== Bacillus subtilis fliL (Flagellar protein FliL) [P23452] ==

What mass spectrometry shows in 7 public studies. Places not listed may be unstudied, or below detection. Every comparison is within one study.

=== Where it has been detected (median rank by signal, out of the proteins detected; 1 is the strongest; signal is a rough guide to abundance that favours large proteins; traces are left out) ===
  cultured cells	rank 820 of 1500 (6 studies, 450 to 1200)
  pellicle biofilm	rank 1200 of 2500 (1 study)

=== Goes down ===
  3% ethanol (60 min) vs untreated [Bacillus subtilis PY79 wild-type cells]: quantified only in WT untreated (n=3)
  3% ethanol (60 min) vs untreated, in stressosome deletion strain [Bacillus subtilis PY79 cells with clean deletion of rsbRA-rsbS and all other stressosome components]: quantified only in Deletion untreated (n=3)
  3% ethanol (60 min) vs untreated, in rsbRA/rsbS stop-codon strain [Bacillus subtilis PY79 cells with stop codons in rsbRA and rsbS and deletion of other stressosome components]: quantified only in Stop untreated (n=3)
  20 h vs 8 h of biofilm growth [pellicle biofilm of Bacillus subtilis NCIB 3610]: 3.8-fold (n=3)
  32 h vs 8 h of biofilm growth [pellicle biofilm of Bacillus subtilis NCIB 3610]: 4.5-fold (n=3)